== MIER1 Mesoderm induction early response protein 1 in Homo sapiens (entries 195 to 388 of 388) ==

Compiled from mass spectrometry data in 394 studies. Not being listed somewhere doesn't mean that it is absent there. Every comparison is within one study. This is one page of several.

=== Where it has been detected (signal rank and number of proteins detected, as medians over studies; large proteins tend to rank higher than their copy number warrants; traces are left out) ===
- MM6 cells	#3900 of 5900 (1 study)
- A549-hACE2 cells	#4100 of 6700 (1 study)
- choroid plexus organoids	#4000 of 6300 (1 study)
- Ishikawa cells	#4200 of 6800 (1 study)
- placenta barrier model	#4200 of 7000 (1 study)
- SNU-423 cells	#4100 of 6600 (1 study)
- OCI-AML2 cells	#4000 of 6100 (1 study)
- Mono-Mac-6 cells	#3900 of 6000 (1 study)
- cardiac organoids	#4100 of 6600 (1 study)
- PEO1 cells	#4000 of 6300 (1 study)
- NCI-H1568 cells	#4300 of 7200 (1 study)
- SK-MEL-147 cells	#4600 of 8000 (1 study)
- MDA-MB-468 cells	#4800 of 8800 (2 studies, 4600 to 5000)
- VL-17A cells	#4000 of 6100 (1 study)
- colorectal adenoma	#4100 of 6300 (2 studies, 3600 to 4500)
- iPSC-derived endothelial cells	#4200 of 6700 (1 study)
- Hep3B2.1-7 cells	#4200 of 6600 (1 study)
- monocyte-derived macrophages	#3900 of 5800 (1 study)
- MV4-11 cells	#4300 of 7000 (4 studies, 3900 to 4900)
- AsPC-1 cells	#4200 of 6700 (1 study)
- HUVEC-CS cells	#4000 of 5900 (1 study)
- KYSE-270 cells	#4700 of 8300 (1 study)
- RKO cells	#4400 of 7300 (2 studies, 4200 to 4600)
- iPSC-derived microglia	#4200 of 6500 (1 study)
- pancreatic neuroendocrine neoplasm	#4300 of 7000 (1 study)
- iPSC-derived neuronal cells	#4500 of 7600 (1 study)
- JJN-3 cells	#4800 of 8400 (1 study)
- cancer cell lines	#4500 of 7300 (1 study)
- ML-2 cells	#4000 of 5800 (1 study)
- endothelial colony forming cells	#4800 of 8300 (1 study)
- U-87 MG cells	#4600 of 7900 (2 studies, 4300 to 5000)
- ovarian tumor	#4900 of 8900 (1 study)
- Huh7 cells (Homo sapiens with MERS coronavirus)	#4300 of 6900 (1 study)
- RS4;11 cells	#4000 of 5800 (1 study)
- Ewing sarcoma cells	#4500 of 7300 (1 study)
- brain endothelial cells	#4800 of 8500 (1 study)
- skin fibroblasts	#4500 of 7300 (2 studies, 3700 to 5200)
- foreskin fibroblasts	#5000 of 9000 (1 study)
- iPSC-derived cardiac cells	#4300 of 6800 (1 study)
- A549 cells	#4700 of 8100 (8 studies, middle half 4100 to 5300)
- OCI-AML3 cells	#4100 of 6000 (1 study)
- mesenchymal stem cells	#4400 of 6900 (2 studies, 4300 to 4500)
- IMR-90 cells	#4600 of 7500 (1 study)
- HAP1 cells	#4600 of 7400 (6 studies, 3300 to 5700)
- colon organoids	#4600 of 7500 (1 study)
- PLB-985 cells	#4100 of 5900 (1 study)
- KG-1a cells	#4100 of 6000 (1 study)
- dermal fibroblasts	#4300 of 6400 (3 studies, 3200 to 5200)
- THP-1 macrophages	#4300 of 6300 (2 studies, 3800 to 4700)
- DU145 cells	#4200 of 6000 (1 study)
- Calu-3 cells (Homo sapiens with Severe acute respiratory syndrome coronavirus 2)	#4700 of 7400 (1 study)
- SW620 cells	#4500 of 6800 (3 studies, 4400 to 4600)
- dermal microvascular endothelial cells	#4400 of 6500 (1 study)
- 1321N1 cells	#5700 of 11000 (1 study)
- HepG2 cells	#4900 of 7800 (11 studies, middle half 4100 to 5100)
- KM12 cells	#4500 of 6700 (1 study)
- PC-3 cells	#4800 of 7600 (3 studies, 4600 to 5200)
- valve interstitial cells	#4800 of 7600 (1 study)
- BT-20 cells	#5000 of 8100 (1 study)
- 293T cells	#4800 of 7600 (1 study)
- 293T cells (Homo sapiens with Severe acute respiratory syndrome coronavirus 2)	#4900 of 7600 (1 study)
- A549 cells (Homo sapiens with Influenza A virus)	#5200 of 8800 (2 studies, 4600 to 5800)
- THP-1 macrophages (Homo sapiens with Vaccinia virus)	#4700 of 7200 (1 study)
- A431 cells	#5000 of 7900 (1 study)
- SU.86.86 cells	#5000 of 7900 (1 study)
- D283 Med cells	#5500 of 9600 (1 study)
- KM12C cells	#4600 of 6800 (1 study)
- BT-549 cells	#4800 of 7200 (2 studies, 4700 to 4900)
- iPSC-derived cardiomyocytes	#4600 of 6500 (3 studies, 2100 to 4600)
- iPSC-derived macrophages	#5400 of 9100 (1 study)
- lung endothelial cells	#5300 of 8500 (1 study)
- transplanted colon organoids	#4700 of 6700 (1 study)
- VCaP cells	#4800 of 7100 (1 study)
- cardiac endothelial cells	#5200 of 8400 (1 study)
- kidney endothelial cells	#5300 of 8500 (1 study)
- Caco-2 cells	#4800 of 7100 (2 studies, 4500 to 5100)
- NCI-H660 cells	#5600 of 9500 (1 study)
- MCF7 cells	#5200 of 8300 (3 studies, 2700 to 6100)
- Huh7 cells (Homo sapiens with Severe acute respiratory syndrome coronavirus 2)	#5000 of 7600 (1 study)
- medulloblastoma	#4900 of 7200 (1 study)
- bone marrow mesenchymal stem cells	#4900 of 7100 (1 study)
- SK-MEL-28 cells	#6100 of 11000 (1 study)
- U937 cells	#5000 of 7300 (1 study)
- osteosarcoma cells	#4900 of 7100 (1 study)
- liver endothelial cells	#5400 of 8400 (1 study)
- SK-N-BE(2) cells	#5200 of 7600 (1 study)
- blood outgrowth endothelial cells	#5500 of 8300 (1 study)
- Flp-In 293 cells	#5300 of 7700 (1 study)
- HEK293 Flp-In cells	#5700 of 8400 (1 study)
- SW1463 cells	#5900 of 8600 (1 study)
- LNCaP cells	#6100 of 8800 (1 study)

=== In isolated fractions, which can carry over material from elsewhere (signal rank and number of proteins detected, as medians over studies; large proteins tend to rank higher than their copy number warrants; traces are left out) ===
- LS1034 cells, culture medium	#1400 of 5700 (1 study)

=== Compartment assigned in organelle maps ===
- nucleus	NCI-H1568 cells, NCI-H1975 cells, NCI-H2009 cells, NCI-H727 cells, SGBS preadipocytes
- nucleosol	HCC827 cells, MCF7 cells, NCI-H322 cells

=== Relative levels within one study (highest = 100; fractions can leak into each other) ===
- HEL92.1.7 cells 100, UT-7 cells 74, SET-2 cells 59, MM1 cells 59, down to U-937 cells 29
- RPMI-7951 cells 100, A375 cells 81, G-361 cells 41, SH-4 cells 30, down to SK-MEL-3 cells 23
- COR-L24 cells 100, KYSE-270 cells 51, SU.86.86 cells 39, TT cells 11
- HEK293T cells 100, Jurkat cells 85, SK-N-AS cells 82, CAL-33 cells 42
- RPE1 cells 100, HEK293T cells 97, U2OS cells 75, HCT116 cells 55
- HPAC cells 100, Panc 10.05 cells 71, PANC-1 cells 68, MIA PaCa-2 cells 67, down to AsPC-1 cells 39
- HEK293 cells 100, Jurkat cells 95, U2OS cells 32, GAMG cells 24, down to HepG2 cells 3
- KURAMOCHI cells 100, OVSAHO cells 78, NIH:OVCAR-3 cells 74, IGROV1 cells 71, down to ES-2 cells 42

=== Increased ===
- human A375 melanoma cells | CR-1-31-B (10 nM, 36 h) vs DMSO | 1.5× (n=4)
- human A549 cells | NS1 G184R vs NS1 G184 virus (dsRNA-binding mutant, F103/M106 background) | quantified only in dsRBD mutant FM G184R (n=6)
- human EW-3 Ewing sarcoma cells with doxycycline-inducible EWSR1-ERG shRNA | doxycycline-induced EWSR1-ERG knockdown vs untreated | 2.4× (n=3)
- human HEK293 cells | FLAG-UPF3A overexpression vs wild type | quantified only in UPF3A overexpression (n=4)
- human induced pluripotent stem cells 201B7 vs human dermal fibroblasts HDF1388 in culture | iPSC 201B7 vs parental dermal fibroblasts | 2.5× (n=3)
- human RD embryonal rhabdomyosarcoma cells | STAU1 knockdown vs control | 1.7× (n=3)
- tissue-engineered human veins | reconditioning with whole blood vs decellularized | 1.9× (n=15)

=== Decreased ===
- human 1BR3-hTERT immortalized fibroblasts | 6 Gy irradiation (48 h) vs untreated, in PBRM1 knockout cells | 1.3× (n=2)
- human 22Rv1 prostate cancer cells vs human RWPE-1 benign prostate epithelial cells | 22Rv1 prostate cancer cells vs benign RWPE-1 cells, both in MEM | 2.3× (n=3)
- adipocytes differentiated in culture from stromal vascular fraction cells of human subcutaneous adipose tissue | rosiglitazone vs solvent control | 1.5× (n=7)
- human HCC827 lung adenocarcinoma cells | gefitinib-resistant HCC827/GR vs parental HCC827 | 2× (n=3)
- human HEK293T cells | MG132 vs DMSO in complete medium | 1.7× (n=4)
- human HEK293T cells | MG132 vs DMSO in cysteine-free medium | 1.6× (n=4)
- human Huh7.5 hepatoma cells transduced with lentivirus | dengue virus 2 infection vs mock, in empty-vector control cells | quantified only in control mock (n=5)
- proliferative early-passage human IMR90 lung fibroblasts | Inflachromene (5 days) vs untreated | 1.8× (n=3)
- proliferative early-passage human IMR90 lung fibroblasts | serum starvation (0.01% FBS, 1 day) vs complete medium | 1.6× (n=3)
- human hiPSC-derived Ngn2-induced neurons vs human hiPSCs | Ngn2-induced neurons (18 days) vs hiPSCs | 5.3× (n=2)
- H9 human embryonic stem cells differentiating into induced neurons by NGN2 induction | day 6 vs day 0 of neuronal differentiation | 1.3× (n=2)
- H9 human embryonic stem cells differentiating into induced neurons by NGN2 induction | day 8 vs day 0 of neuronal differentiation | 1.9× (n=2)
- H9 human embryonic stem cells differentiating into induced neurons by NGN2 induction | day 10 vs day 0 of neuronal differentiation | 2.2× (n=2)
- H9 human embryonic stem cells differentiating into induced neurons by NGN2 induction | day 12 vs day 0 of neuronal differentiation | 2.4× (n=2)
- day-12 induced neurons derived from human H9 embryonic stem cells | ATG12 knockout vs wild type | 1.3× (n=3)
- human iPSC-derived cells carrying doxycycline-inducible NGN2, cultured feeder-free | day 14 of neuronal induction vs undifferentiated iPSCs | 2.1× (n=3)
- human iPSC-derived cardiomyocytes | day 60 vs day 5 of maturation, wild type | 4.1× (n=3)
- human iPSC-derived cardiomyocytes | day 60 vs day 5 of maturation, cTnC D65A mutant | 5.7× (n=3)
- human KOLF2.1J iPSCs differentiated into neurons in culture | day 10 of neuronal differentiation vs undifferentiated iPSCs | 2× (n=5)
- human KOLF2.1J iPSCs differentiated into neurons in culture | day 14 of neuronal differentiation vs undifferentiated iPSCs | 2.7× (n=5)
- human KOLF2.1J iPSCs differentiated into neurons in culture | day 21 of neuronal differentiation vs undifferentiated iPSCs | 2.8× (n=5)
- human KOLF2.1J iPSCs differentiated into neurons in culture | day 28 of neuronal differentiation vs undifferentiated iPSCs | 2.1× (n=5)
- human Ff-I01 iPSCs differentiated into hepatocyte-like cells in 2D culture | day 9 of differentiation vs day 0 iPSCs | 1.4× (n=3)
- human Ff-I01 iPSCs differentiated into hepatocyte-like cells in 2D culture | day 11 of differentiation vs day 0 iPSCs | 1.4× (n=3)
- human Ff-I01 iPSCs differentiated into hepatocyte-like cells in 2D culture | day 13 of differentiation vs day 0 iPSCs | 2× (n=3)
- human Ff-I01 iPSCs differentiated into hepatocyte-like cells in 2D culture | day 17 of differentiation vs day 0 iPSCs | 2.6× (n=2)
- human Ff-I01 iPSCs differentiated into hepatocyte-like cells in 2D culture | day 21 of differentiation vs day 0 iPSCs | 2.1× (n=3)
- human K562 chronic myeloid leukemia cells and their imatinib-resistant derivative ImR | imatinib-resistant ImR vs parental K562, both drug-free | 1.5× (n=4)
- human LNCaP prostate cancer cells vs human RWPE-1 benign prostate epithelial cells | LNCaP prostate cancer cells vs benign RWPE-1 cells, both in MEM | 2× (n=3)
- human MDA-MB-231 breast cancer cells | palbociclib (7 days) vs DMSO, in serum-containing medium | 1.7× (n=2)
- human MDA-MB-231 breast cancer cells | palbociclib (7 days) vs DMSO, serum-free medium for the last 24 h | 1.6× (n=3)
- human PC3 prostate cancer cells vs human RWPE-1 benign prostate epithelial cells | PC3 prostate cancer cells vs benign RWPE-1 cells, both in MEM | 1.8× (n=3)
- human ReNcell neural stem cells differentiated into neurons | day 3 vs day 0 of neuronal induction, 2D culture | 1.4× (n=2)
- human ReNcell neural stem cells differentiated into neurons | day 8 vs day 0 of neuronal induction, 2D culture | 1.7× (n=2)
- human ReNcell neural stem cells differentiated into neurons | day 18 vs day 0 of neuronal induction, 2D culture | 2.4× (n=2)
- human ReNcell neural stem cells differentiated into neurons | day 18 vs day 0 of neuronal induction, 3D culture | 1.4× (n=2)
- human SH-SY5Y neuroblastoma cells | differentiated vs undifferentiated, wild type | 1.6× (n=3)
- human SH-SY5Y neuroblastoma cells | retinoic acid then retinoic acid plus TPA in 3% FBS for 6 days vs undifferentiated | 1.6× (n=3)
- PMA-differentiated human THP-1 macrophages vs human THP-1 cells | PMA-differentiated M0 macrophages vs undifferentiated THP-1 monocytes | 2.2× (n=3)
- human U251 glioblastoma cells under continuous temozolomide treatment | temozolomide for 6 days vs untreated | 1.5× (n=5)
- human WI-38 fibroblast cells | aging vs control | 1.8×

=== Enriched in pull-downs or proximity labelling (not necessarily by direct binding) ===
- anti-FLAG pull-downs from human HAP1 cells | HDAC1-FLAG pull-down vs control pull-down | quantified only in HDAC1-FLAG (n=3)
- NME1 pull-downs from human HEK293T cell lysate | oligo-pS94-NME1 bait vs unphosphorylated NME1 bait | 2.1× (n=4, technical repeats)
- probe-labelled proteins enriched by NeutrAvidin pull-down from human Jurkat cells | probe 5f (2 µM, 1 h) vs DMSO | 11× (n=3)
- streptavidin pull-downs from human U2OS Flp-In T-REx cells expressing TurboID fusions, induced with tetracycline for 24 h | TurboID-Δ133p53β pull-down vs TurboID alone | quantified only in Δ133p53β (n=3)

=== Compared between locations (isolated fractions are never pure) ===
- Homo sapiens foreskin fibroblasts | nuclear vs cytoplasmic fraction, mock-infected | 5.8× higher (n=3)
- Homo sapiens HEK293F cells | nuclear fraction vs cytoplasmic fraction | 3× higher (n=4)
- human HEK293T cells expressing cleavable epitope-tagged REEP5 | microsomes vs cell lysate | 1.5× lower (n=3)
- Homo sapiens | KURAMOCHI vs CAOV3 cells | 1.7× higher (n=6)

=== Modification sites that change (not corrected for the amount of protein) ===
- S122 phosphorylation (Q8N108): human 59M ovarian cancer cells | CT45 siRNA vs control siRNA, carboplatin | quantified only in siCtrl carboplatin (n=4)
- S166 phosphorylation (Q8N108): differentiated human SGBS adipocytes at day 12 | 2 µM rosiglitazone vs solvent control | quantified only in solvent (n=4)
- S166 phosphorylation (Q8N108): differentiated human SGBS adipocytes at day 12 vs human SGBS preadipocytes | differentiated adipocytes (solvent) vs preadipocytes | quantified only in solvent (n=4)
- S369 phosphorylation (Q8N108): human OVCAR5 ovarian cancer cells | cisplatin for 24 h vs untreated, V5 control cells | 2.9× higher (n=4)
- S369 phosphorylation (Q8N108): human OVCAR5 ovarian cancer cells | cisplatin for 24 h vs untreated, V5-CT45 cells | 2.1× higher (n=4)
- S369 phosphorylation (Q8N108): human pancreatic ductal adenocarcinoma cells | copanlisib (24 h) vs vehicle control (24 h) | 1.7× higher (n=3)
- S369 phosphorylation (Q8N108): human pancreatic ductal adenocarcinoma cells | copanlisib plus subasumstat (24 h) vs vehicle control (24 h) | 1.5× higher (n=3)
- S369 phosphorylation (Q8N108): human U251 glioblastoma cells | 10 µM ALGERNON (72 h) vs untreated | 2.9× lower (n=4)
- S372 phosphorylation (Q8N108): human OVCAR5 ovarian cancer cells | cisplatin for 24 h vs untreated, V5 control cells | 3.2× higher (n=4)
- S372 phosphorylation (Q8N108): human OVCAR5 ovarian cancer cells | cisplatin for 24 h vs untreated, V5-CT45 cells | 2.9× higher (n=4)
- S372 phosphorylation (Q8N108): human U251 glioblastoma cells | 10 µM ALGERNON (72 h) vs untreated | 3.1× lower (n=4)
- S377 phosphorylation (Q8N108): human 59M ovarian cancer cells | CT45 siRNA vs control siRNA, carboplatin | 2.1× lower (n=4)
- S377 phosphorylation (Q8N108): human A549 cells | HBSS starvation (1 h) vs fed DMEM | 1.8× lower (n=6)
- S377 phosphorylation (Q8N108): human NCI-H358 lung cancer cells | MRTX1257 (24 h) vs DMSO | 1.5× lower (n=4)
- S377 phosphorylation (Q8N108): human OVCAR5 ovarian cancer cells | cisplatin for 24 h vs untreated, V5 control cells | 1.7× higher (n=4)
- S377 phosphorylation (Q8N108): human SH-SY5Y neuroblastoma cells, serum-starved for 4 h | IGF-1 (10 nM, 15 min) vs unstimulated | 2.3× higher (n=6)
- S377 phosphorylation (Q8N108): human pluripotent stem cells differentiating into cerebral organoids | 4 days vs 0 min of differentiation | 1.3× lower (n=4)
- S377 phosphorylation (Q8N108): human pluripotent stem cells differentiating into cerebral organoids | 8 days vs 0 min of differentiation | 1.5× lower (n=4)
- S483 phosphorylation (Q8N108): human BT-474 cells | 10% serum (10 min) vs untreated | 3× higher (n=4)
- S483 phosphorylation (Q8N108): human cardiac myocytes (HCM) in culture | 10% serum (10 min) vs untreated | 3.2× higher (n=4)
- S483 phosphorylation (Q8N108): human D425 medulloblastoma cells | bFGF (50 ng/ml, 5 min) vs PBS, both with Prostetin pretreatment | 1.3× higher (n=3)
- S483 phosphorylation (Q8N108): human ML-1 cells | 10% serum (10 min) vs untreated | 2.6× higher (n=4)
- S483 phosphorylation (Q8N108): human OVCAR5 ovarian cancer cells | cisplatin for 24 h vs untreated, V5 control cells | 5.9× higher (n=4)
- S483 phosphorylation (Q8N108): human OVCAR5 ovarian cancer cells | cisplatin for 24 h vs untreated, V5-CT45 cells | 6.2× higher (n=4)
- S483 phosphorylation (Q8N108): human PANC-1 pancreatic carcinoma cells | vvDD-IL2 vaccinia virus infection vs mock | 1.3× higher (n=4)
- S483 phosphorylation (Q8N108): human SU-DHL-4 cells | additional 10% serum (10 min) vs untreated | 3.1× higher (n=4)
- S483 and/or S488 phosphorylation (Q8N108): human Jurkat T cells | activation for 6 h vs unstimulated | 2.5× lower (n=3)
- S488 phosphorylation (Q8N108): human BL-2 Burkitt lymphoma cells | 30 min anti-IgM stimulation vs unstimulated, both with DMSO solvent | 1.5× lower (n=2)
- S488 phosphorylation (Q8N108): human cardiac myocytes (HCM) in culture | 10% serum (10 min) vs untreated | 17× lower (n=4)
- S488 phosphorylation (Q8N108): human HaCaT cells | 10% serum (10 min) vs untreated | 7.9× lower (n=4)
- S488 phosphorylation (Q8N108): human ML-1 cells | 10% serum (10 min) vs untreated | 3.2× lower (n=4)
- S488 phosphorylation (Q8N108): human OVCAR5 ovarian cancer cells | cisplatin for 24 h vs untreated, V5-CT45 cells | 4.7× higher (n=4)
- S488 phosphorylation (Q8N108): human PANC-1 pancreatic carcinoma cells | vvDD-IL2 vaccinia virus infection vs mock | 1.5× lower (n=4)
- S488 phosphorylation (Q8N108): human SU-DHL-4 cells | additional 10% serum (10 min) vs untreated | 1.9× lower (n=4)
- T158 and/or S160 phosphorylation (Q8N108): differentiated human SGBS adipocytes at day 12 | 2 µM rosiglitazone vs solvent control | quantified only in solvent (n=4)
- T158 and/or S160 phosphorylation (Q8N108): differentiated human SGBS adipocytes at day 12 vs human SGBS preadipocytes | differentiated adipocytes (solvent) vs preadipocytes | quantified only in solvent (n=4)